PFDN5 Uncharacterized protein, Cavia porcellus

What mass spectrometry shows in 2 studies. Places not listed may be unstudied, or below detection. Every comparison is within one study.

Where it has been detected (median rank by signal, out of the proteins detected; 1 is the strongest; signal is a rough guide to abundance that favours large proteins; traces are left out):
* sclera — #2400 of 6100 (1 study)
* choroid — #2700 of 6700 (1 study)
* retina — #3400 of 6600 (1 study)

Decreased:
* aortic constriction plus isoproterenol heart failure vs sham control — left ventricle free wall of guinea pig hearts — 1.3× (n=4)